# Aedes aegypti 5577061 – E2 ubiquitin-conjugating enzyme

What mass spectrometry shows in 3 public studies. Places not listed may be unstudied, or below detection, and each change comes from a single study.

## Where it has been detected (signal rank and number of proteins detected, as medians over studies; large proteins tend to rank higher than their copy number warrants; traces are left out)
- Aag-2 cells (Aedes aegypti with Chikungunya virus): rank 430 of 1300 (1 study)
- Aag-2 cells: rank 480 of 1400 (1 study)
- embryo (Aedes aegypti with Wolbachia pipientis): rank 530 of 1000 (1 study)
- midgut: rank 1100 of 2900 (1 study)